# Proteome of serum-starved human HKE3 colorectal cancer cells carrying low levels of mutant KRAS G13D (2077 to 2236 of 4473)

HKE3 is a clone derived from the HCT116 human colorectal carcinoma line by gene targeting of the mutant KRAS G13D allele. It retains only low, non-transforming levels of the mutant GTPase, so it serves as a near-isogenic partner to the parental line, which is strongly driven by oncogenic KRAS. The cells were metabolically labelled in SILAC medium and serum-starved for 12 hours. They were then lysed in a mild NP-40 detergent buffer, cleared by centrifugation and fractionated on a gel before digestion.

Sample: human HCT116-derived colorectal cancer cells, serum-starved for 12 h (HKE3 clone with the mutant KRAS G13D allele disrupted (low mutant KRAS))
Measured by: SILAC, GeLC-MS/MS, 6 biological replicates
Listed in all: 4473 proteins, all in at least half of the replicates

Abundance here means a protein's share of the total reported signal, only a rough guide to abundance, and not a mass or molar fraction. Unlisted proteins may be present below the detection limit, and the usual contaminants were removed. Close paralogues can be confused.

Rank	Symbol	Protein name	Amount (ppm)
2077	PON2	Serum paraoxonase/arylesterase 2	25
2078	H1-0	Histone H1.0	25
2079	UTRN	Utrophin	25
2080	TXLNA	Alpha-taxilin	25
2081	GNS	N-acetylglucosamine-6-sulfatase	25
2082	ACBD3	Golgi resident protein GCP60	25
2083	GFM1	Elongation factor G, mitochondrial	25
2084	VPS28	Vacuolar protein sorting-associated protein 28 homolog	25
2085	CLASP1	CLIP-associating protein 1	25
2086	ILK	Scaffold protein ILK	25
2087	MBNL1	Muscleblind-like protein 1	25
2088	TM9SF2	Transmembrane 9 superfamily member 2	25
2089	SMAP	Small acidic protein	25
2090	IRF2BPL	Probable E3 ubiquitin-protein ligase IRF2BPL	25
2091	UBE2T	Ubiquitin-conjugating enzyme E2 T	25
2092	RELCH	RAB11-binding protein RELCH	25
2093	GCAT	2-amino-3-ketobutyrate coenzyme A ligase, mitochondrial	25
2094	GNPNAT1	Glucosamine 6-phosphate N-acetyltransferase	25
2095	BAIAP2L1	BAR/IMD domain-containing adapter protein 2-like 1	25
2096	CBFB	Core-binding factor subunit beta	25
2097	CWF19L1	CWF19-like protein 1	25
2098	METTL1	tRNA (guanine-N(7)-)-methyltransferase	25
2099	GAMT	Guanidinoacetate N-methyltransferase	25
2100	HDDC2	5'-deoxynucleotidase HDDC2	25
2101	MIA3	Transport and Golgi organization protein 1 homolog	24
2102	LANCL1	Glutathione S-transferase LANCL1	24
2103	CTSZ	Cathepsin Z	24
2104	PLCG2	1-phosphatidylinositol 4,5-bisphosphate phosphodiesterase gamma-2	24
2105	USP11	Ubiquitin carboxyl-terminal hydrolase 11	24
2106	RBX1	E3 ubiquitin-protein ligase RBX1	24
2107	AFDN	Afadin	24
2108	RECQL	ATP-dependent DNA helicase Q1	24
2109	DNAJC19	Mitochondrial import inner membrane translocase subunit TIM14	24
2110	SACM1L	Phosphatidylinositol-3-phosphatase SAC1	24
2111	ARHGAP29	Rho GTPase-activating protein 29	24
2112	SNAP23	Synaptosomal-associated protein 23	24
2113	RDH13	Retinol dehydrogenase 13	24
2114	XAB2	Pre-mRNA-splicing factor SYF1	24
2115	ENOPH1	Enolase-phosphatase E1	24
2116	ARFGAP2	ADP-ribosylation factor GTPase-activating protein 2	24
2117	TUBB6	Tubulin beta-6 chain	24
2118	TBL2	Transducin beta-like protein 2	24
2119	PPP1R10	Serine/threonine-protein phosphatase 1 regulatory subunit 10	24
2120	CPSF3	Cleavage and polyadenylation specificity factor subunit 3	24
2121	GABARAPL2	Gamma-aminobutyric acid receptor-associated protein-like 2	24
2122	RAB13	Ras-related protein Rab-13	24
2123	SRSF9	Serine/arginine-rich splicing factor 9	24
2124	RSU1	Ras suppressor protein 1	24
2125	WASF2	Actin-binding protein WASF2	24
2126	SF3B5	Splicing factor 3B subunit 5	24
2127	MMADHC	Cobalamin trafficking protein CblD	24
2128	NCAPG	Condensin complex subunit 3	24
2129	CTU1	Cytoplasmic tRNA 2-thiolation protein 1	24
2130	MAP2K7	Dual specificity mitogen-activated protein kinase kinase 7	24
2131	NAPG	Gamma-soluble NSF attachment protein	24
2132	CDC20	Cell division cycle protein 20 homolog	24
2133	SEC24B	Protein transport protein Sec24B	24
2134	XRCC4	DNA repair protein XRCC4	23
2135	STAMBP	STAM-binding protein	23
2136	NELFA	Negative elongation factor A	23
2137	WBP11	WW domain-binding protein 11	23
2138	CTNNBL1	Beta-catenin-like protein 1	23
2139	SDF2L1	Stromal cell-derived factor 2-like protein 1	23
2140	RAD50	DNA repair protein RAD50	23
2141	SEL1L	Protein sel-1 homolog 1	23
2142	TMEM205	Transmembrane protein 205	23
2143	PRPF3	U4/U6 small nuclear ribonucleoprotein Prp3	23
2144	RBM17	Splicing factor 45	23
2145	PC	Pyruvate carboxylase, mitochondrial	23
2146	AP1S1	AP-1 complex subunit sigma-1A	23
2147	ZNRD2	Protein ZNRD2	23
2148	SDCBP	Syntenin-1	23
2149	MAPK14	Mitogen-activated protein kinase 14	23
2150	ACTR5	Actin-related protein 5	23
2151	SYAP1	Synapse-associated protein 1	23
2152	PDS5B	Sister chromatid cohesion protein PDS5 homolog B	23
2153	KPNA6	Importin subunit alpha-7	23
2154	MTA1	Metastasis-associated protein MTA1	23
2155	MVK	Mevalonate kinase	23
2156	XPOT	Exportin-T	23
2157	MAD2L1	Mitotic spindle assembly checkpoint protein MAD2A	23
2158	PSMF1	Proteasome inhibitor PI31 subunit	23
2159	CRTAP	Cartilage-associated protein	23
2160	CELF1	CUGBP Elav-like family member 1	23
2161	PX1116		23
2162	BCL10	B-cell lymphoma/leukemia 10	23
2163	BET1	BET1 homolog	23
2164	UBR2	E3 ubiquitin-protein ligase UBR2	23
2165	RGS10	Regulator of G-protein signaling 10	22
2166	HNRNPLL	Heterogeneous nuclear ribonucleoprotein L-like	22
2167	PSIP1	PC4 and SFRS1-interacting protein	22
2168	ATP6V0D1	V-type proton ATPase subunit d 1	22
2169	MTHFS	5-formyltetrahydrofolate cyclo-ligase	22
2170	GGA1	ADP-ribosylation factor-binding protein GGA1	22
2171	YTHDF3	YTH domain-containing family protein 3	22
2172	RAB23	Ras-related protein Rab-23	22
2173	PPP4R3A	Serine/threonine-protein phosphatase 4 regulatory subunit 3A	22
2174	SMARCE1	SWI/SNF-related matrix-associated actin-dependent regulator of chromatin subfamily E member 1	22
2175	RCOR1	REST corepressor 1	22
2176	ZFR	Zinc finger RNA-binding protein	22
2177	ST14	Suppressor of tumorigenicity 14 protein	22
2178	MAN2A1	Alpha-mannosidase 2	22
2179	TRMT10C	tRNA methyltransferase 10 homolog C	22
2180	ACY1	Aminoacylase-1	22
2181	PVR	Poliovirus receptor	22
2182	HSD17B8	(3R)-3-hydroxyacyl-CoA dehydrogenase	22
2183	SCAMP1	Secretory carrier-associated membrane protein 1	22
2184	SMARCB1	SWI/SNF-related matrix-associated actin-dependent regulator of chromatin subfamily B member 1	22
2185	PM20D2	Xaa-Arg dipeptidase	22
2186	IVD	Isovaleryl-CoA dehydrogenase, mitochondrial	22
2187	OCIAD2	OCIA domain-containing protein 2	22
2188	SMG9	Nonsense-mediated mRNA decay factor SMG9	22
2189	FAHD2A	Oxaloacetate tautomerase FAHD2A, mitochondrial	22
2190	PAF1	RNA polymerase II-associated factor 1 homolog	22
2191	DNAJC9	DnaJ homolog subfamily C member 9	22
2192	TRIOBP	TRIO and F-actin-binding protein	22
2193	TRUB1	Pseudouridylate synthase TRUB1	22
2194	SLC2A1	Solute carrier family 2, facilitated glucose transporter member 1	22
2195	MYO5A	Unconventional myosin-Va	22
2196	NDUFC2/NDUFC2-KCTD14	NADH dehydrogenase [ubiquinone] 1 subunit C2	22
2197	FAM136A	Protein FAM136A	22
2198	NDUFB11	NADH dehydrogenase [ubiquinone] 1 beta subcomplex subunit 11, mitochondrial	22
2199	WNK1	Serine/threonine-protein kinase WNK1	22
2200	PAPOLA	Poly(A) polymerase alpha	22
2201	CDC5L	Cell division cycle 5-like protein	21
2202	RAB3D	Ras-related protein Rab-3D	21
2203	EMC8	ER membrane protein complex subunit 8	21
2204	SEC61G	Protein transport protein Sec61 subunit gamma	21
2205	ATOX1	Copper transport protein ATOX1	21
2206	EIF4EBP1	Eukaryotic translation initiation factor 4E-binding protein 1	21
2207	CAVIN3	Caveolae-associated protein 3	21
2208	CIAO2B	Cytosolic iron-sulfur assembly component 2B	21
2209	PYM1	Partner of Y14 and mago	21
2210	ACSL5	Long-chain-fatty-acid--CoA ligase 5	21
2211	POLR2C	DNA-directed RNA polymerase II subunit RPB3	21
2212	COPS7B	COP9 signalosome complex subunit 7b	21
2213	DPM3	Dolichol-phosphate mannosyltransferase subunit 3	21
2214	ARIH1	E3 ubiquitin-protein ligase ARIH1	21
2215	GIT1	ARF GTPase-activating protein GIT1	21
2216	PTPRF	Receptor-type tyrosine-protein phosphatase F	21
2217	NUP62	Nuclear pore glycoprotein p62	21
2218	TRIM33	E3 ubiquitin-protein ligase TRIM33	21
2219	TRIP11	Thyroid receptor-interacting protein 11	21
2220	MMUT	Methylmalonyl-CoA mutase, mitochondrial	21
2221	ZFC3H1	Zinc finger C3H1 domain-containing protein	21
2222	ALDH4A1	Delta-1-pyrroline-5-carboxylate dehydrogenase, mitochondrial	21
2223	TPM1	Tropomyosin alpha-1 chain	21
2224	BNIP1	Vesicle transport protein SEC20	21
2225	KIF21A	Kinesin-like protein KIF21A	21
2226	SAFB	Scaffold attachment factor B1	21
2227	RAB4A	Ras-related protein Rab-4A	21
2228	PTER	N-acetyltaurine hydrolase	21
2229	SACS	Sacsin	21
2230	DCAF8	DDB1- and CUL4-associated factor 8	21
2231	DRG2	Developmentally-regulated GTP-binding protein 2	21
2232	OAS3	2'-5'-oligoadenylate synthase 3	21
2233	DAP3	Small ribosomal subunit protein mS29	20
2234	DERL1	Derlin-1	20
2235	POLRMT	DNA-directed RNA polymerase, mitochondrial	20
2236	SEC24A	Protein transport protein Sec24A	20